Title: Excretory-secretory proteins released by adult Clonorchis sinensis in culture

Adult Clonorchis sinensis liver flukes were collected from the bile ducts of experimentally infected rodents. The living worms were then incubated for six hours in buffered saline containing antibiotics, and the proteins they released were concentrated from the medium. These excretory-secretory products come from the gut, the tegument and the worm's openings, and they are thought to drive bile duct damage and the cancer linked to this parasite.

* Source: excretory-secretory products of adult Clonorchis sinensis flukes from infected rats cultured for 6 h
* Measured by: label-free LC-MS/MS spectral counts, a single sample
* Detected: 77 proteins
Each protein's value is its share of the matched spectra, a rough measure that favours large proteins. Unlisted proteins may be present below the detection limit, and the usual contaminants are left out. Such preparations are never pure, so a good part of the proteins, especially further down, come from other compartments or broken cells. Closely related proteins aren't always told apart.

CSKR_111935 (glutathione transferase): 7.6%; CLF_102536 (Basement membrane-specific heparan sulfate proteoglycan core protein): 6.4%; CSKR_112293 (Myoglobin): 5.7%; B5G4Z0 (Cathepsin F): 4.4%; CSKR_102853 (Retinal dehydrogenase 1): 3.9%; CSKR_100503 (Enolase): 3%; CSKR_110693 (glutathione transferase): 2.1%; CLF_101494 (Filamin): 1.9%; CSKR_104169 (Glutathione S-transferase class-mu 28 kDa isozyme): 1.9%; CSKR_113696 (Cystathionine beta-synthase): 1.9%; CSKR_103624 (Triosephosphate isomerase): 1.9%; CSKR_101598 (Cystathionine gamma-lyase): 1.8%; CLF_103274 (GPI-anchored surface glycoprotein): 1.7%; PHGPx3 (Glutathione peroxidase): 1.5%; CSKR_102854 (Retinal dehydrogenase 1): 1.4%; CLF_100949 (Sarcoplasmic calcium-binding protein): 1.4%; CLF_101908 (Annexin): 1.2%.
CLF_104772 (Actin beta/gamma 1): 1.2%; CLF_106198 (Formiminoglutamase): 1.1%; CLF_105893 (Glutathione S-transferase omega-1): 1.1%; CLF_105079 (Cystatin-A/B): 0.97%; CLF_110816 (Thioredoxin peroxidase): 0.97%; CSKR_110863 (Cystatin domain-containing protein): 0.97%; CSKR_110663 (14 kDa fatty acid-binding protein): 0.83%; CSKR_103167 (Endophilin-B1): 0.83%; CLF_111062 (Cathepsin C): 0.83%; GST1 (Glutathione transferase): 0.83%; CLF_100585 (Actin beta/gamma 1): 0.83%; CSKR_105949 (Lysosomal alpha-glucosidase): 0.83%; CLF_103269 (Transgelin): 0.69%; CSKR_112385 (Uncharacterized protein): 0.69%; CSKR_111156 (Calpain, variant 2): 0.69%; CSKR_104453 (NADH-cytochrome b5 reductase): 0.69%; CLF_102832 (Calponin): 0.69%.
CSKR_106515 (Dye-decolorizing peroxidase YfeX): 0.69%; CLF_111921 (Fructose-bisphosphate aldolase): 0.69%; CSKR_110861 (Uncharacterized protein): 0.55%; CLF_106747 (Neurofascin/L1/NrCAM C-terminal domain-containing protein): 0.55%; CSKR_107097 (beta-N-acetylhexosaminidase): 0.55%; CSKR_201538 (Uncharacterized protein): 0.55%; CSKR_203949 (N(4)-(Beta-N-acetylglucosaminyl)-L-asparaginase): 0.55%; CSKR_107059 (Tegument antigen): 0.55%; CSKR_111833 (Myophilin): 0.55%; CSKR_111176 (Thioredoxin): 0.55%; CSKR_200262 (Uncharacterized protein): 0.55%; CSKR_106968 (glutathione transferase): 0.55%; CSKR_110782 (Carboxymethylenebutenolidase): 0.55%; CSKR_113524 (Major vault protein): 0.55%; CSKR_106185 (Heat shock cognate 71 kDa protein): 0.55%; CSKR_203997 (Fatty acid-binding protein type 3): 0.55%; CLF_103490 (phosphoenolpyruvate carboxykinase (GTP)): 0.55%.
CSKR_102031 (Serpin B3): 0.55%; AK3 (GTP:AMP phosphotransferase, mitochondrial): 0.55%; CLF_107989 (Very low-density lipoprotein receptor): 0.42%; CLF_100013 (Tyrosine 3-monooxygenase/tryptophan 5-monooxygenase activation protein): 0.42%; CLF_103300 (Twitchin): 0.42%; CLF_111618 (hydroxyacylglutathione hydrolase): 0.42%; CSKR_106251 (Glutathione S-transferase class-mu 28 kDa isozyme): 0.42%; CSKR_104209 (Uncharacterized protein): 0.42%; CSKR_203046 (3'(2'),5'-bisphosphate nucleotidase 1): 0.42%; CSKR_109568 (Rab GDP dissociation inhibitor): 0.42%; CLF_109833 (Phospholipase B-like): 0.42%; CLF_102631 (Calpain-B): 0.42%; CSKR_102723 (Fructose-1,6-bisphosphatase): 0.42%; CSKR_200709 (peptidylprolyl isomerase): 0.42%; CSKR_105539 (Citrate synthase): 0.42%; CSKR_111841 (14-3-3 protein epsilon): 0.42%; CSKR_113444 (Malate dehydrogenase, NAD-dependent): 0.42%.
CSKR_110003 (Plastin-2): 0.42%; TP21.1 (Tegumental protein): 0.42%; CLF_104559 (Chloride intracellular channel exc-4): 0.42%; CLF_110912 (Calpain-B): 0.42%; CSKR_109622 (Aminopeptidase): 0.42%; CSKR_108515 (Ectonucleotide pyrophosphatase/phosphodiesterase member 5): 0.42%; CLF_101909 (Annexin): 0.42%; CLF_107077 (Titin): 0.42%; CLF_100806 (Alpha-galactosidase): 0.42%.

Glutathione transferases head the list. Other detoxifying and redox enzymes such as glutathione peroxidase, thioredoxin peroxidase and thioredoxin are also present, together with the proteases cathepsin F and cathepsin C and several cystatins, which are typical of fluke secretions. Cytoskeletal and muscle proteins like actin, calponin and titin likely come from leakage or damaged worms rather than true secretion.